# Sus scrofa A0A480F228, Electron transfer flavoprotein subunit beta

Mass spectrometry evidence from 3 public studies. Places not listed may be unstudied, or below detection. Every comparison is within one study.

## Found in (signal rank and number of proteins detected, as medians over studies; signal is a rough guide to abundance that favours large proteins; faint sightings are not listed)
* oocytes | rank 87 of 1700 (1 study)
* pituitary gland | rank 360 of 6400 (1 study)
* sperm | rank 290 of 1300 (1 study)